# Rasal2 (RAS protein activator like 2) in Rattus norvegicus

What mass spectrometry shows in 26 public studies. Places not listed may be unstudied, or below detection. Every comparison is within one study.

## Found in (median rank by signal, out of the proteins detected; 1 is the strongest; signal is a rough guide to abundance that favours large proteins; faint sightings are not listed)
  brain — no. 1900 of 6100 (2 studies, 1600 to 2200)
  frontal cortex — no. 2100 of 5800 (2 studies, 1700 to 2400)
  spinal cord — no. 2300 of 6900 (2 studies, 350 to 4300)
  hippocampus — no. 2400 of 6800 (4 studies, 1800 to 2700)
  medial prefrontal cortex — no. 2000 of 4500 (1 study)
  PC12 cells — no. 2000 of 3900 (1 study)
  nucleus accumbens — no. 2500 of 5900 (2 studies, 2400 to 2600)
  primitive heart tube — no. 3300 of 7100 (1 study)
  neurointermediate lobe of pituitary — no. 3300 of 7400 (2 studies, 3200 to 3400)
  left atrium — no. 3200 of 5600 (1 study)
  medial amygdala — no. 2900 of 4500 (1 study)
  right atrium — no. 3300 of 5700 (1 study)
  trigeminal ganglion — no. 3200 of 4800 (1 study)
  left ventricle — no. 3400 of 5400 (1 study)
  NR8383 cells — no. 3600 of 6000 (1 study)
  cardiomyocytes — no. 3700 of 5500 (1 study)
  right ventricle — no. 3700 of 5300 (1 study)
  bone marrow mesenchymal stromal cells — no. 4500 of 7300 (1 study)
  glomerulus — no. 4200 of 6200 (1 study)
  INS-1E cells — no. 5600 of 10000 (1 study)

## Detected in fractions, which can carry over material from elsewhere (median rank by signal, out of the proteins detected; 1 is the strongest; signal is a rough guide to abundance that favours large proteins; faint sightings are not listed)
  frontal cortex, synaptosomes — no. 1300 of 6700 (1 study)

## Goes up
  3D spheroid culture vs 2D monolayer culture, in primary cells from DMBA-induced mammary tumours of female Wistar rats, expanded in culture: 1.5× (n=5)

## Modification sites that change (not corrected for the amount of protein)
  S163 phosphorylation (A0A0G2JTA7): cyclosporine A (3 days) vs saline vehicle, in kidney of Wistar rats: 1.4× higher (n=4)
  S163 phosphorylation (A0A0G2JTA7): cyclosporine A (3 weeks) vs saline vehicle, in kidney of Wistar rats: 1.6× higher (n=4)
  S781 phosphorylation (A0A0G2JTA7): hyperosmotic stress vs untreated, in differentiated rat L6 myotubes: 14× lower (n=3)
  S805 phosphorylation (A0A0G2JTA7): thapsigargin vs untreated, in differentiated rat L6 myotubes: 2.9× higher (n=4)
  S876 and/or S879 phosphorylation (A0A0G2JTA7): thapsigargin vs untreated, in differentiated rat L6 myotubes: 1.6× lower (n=4)
  S876 and/or S879 phosphorylation (A0A0G2JTA7): hyperosmotic stress vs untreated, in differentiated rat L6 myotubes: 10× lower (n=3)
  S898 phosphorylation (A0A0G2JTA7): aripiprazole vs untreated, in differentiated rat L6 myotubes: 2× lower (n=4)